**Competition of Ap4A photoaffinity labeling by unlabeled Ap4A in Escherichia coli lysate**

To separate specific binders of the alarmone Ap4A from proteins captured nonspecifically, E. coli lysate was pre-incubated with a 100-fold excess of an unlabeled, non-hydrolysable Ap4A analog before adding the tagged Ap4A photoaffinity probe. After UV crosslinking, streptavidin enrichment and biotin elution, these samples were compared with probe-labeled lysate without competitor. Proteins whose labeling drops when competitor is present are likely to occupy a site that the unlabeled analog also binds.

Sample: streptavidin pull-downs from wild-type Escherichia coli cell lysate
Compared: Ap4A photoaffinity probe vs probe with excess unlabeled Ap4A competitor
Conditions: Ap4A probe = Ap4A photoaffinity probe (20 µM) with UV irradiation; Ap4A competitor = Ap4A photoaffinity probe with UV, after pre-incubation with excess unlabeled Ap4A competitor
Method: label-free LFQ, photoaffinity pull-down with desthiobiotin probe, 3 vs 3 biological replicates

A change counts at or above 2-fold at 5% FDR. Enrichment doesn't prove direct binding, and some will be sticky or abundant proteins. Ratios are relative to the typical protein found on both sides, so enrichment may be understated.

Of 245 proteins tested, 5 were enriched.

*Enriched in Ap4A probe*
kdgK 2-dehydro-3-deoxygluconokinase [P37647] [70x, 3/3 agree]
thrS Threonine--tRNA ligase [P0A8M3] [29x, 2/2 agree]
acs Acetyl-coenzyme A synthetase [P27550] [20x, 3/3 agree]
tdh L-threonine 3-dehydrogenase [P07913] [8.1x, 3/3 agree]
glnA Glutamine synthetase [P0A9C5] [5.1x, 2/2 agree]

Four of the five competed proteins, 2-dehydro-3-deoxygluconokinase, threonyl-tRNA synthetase, acetyl-CoA synthetase and glutamine synthetase, use ATP in their reactions, consistent with Ap4A occupying adenine-nucleotide sites. Aminoacyl-tRNA synthetases are also a known source of Ap4A, so threonyl-tRNA synthetase may recognise it as a product-like ligand.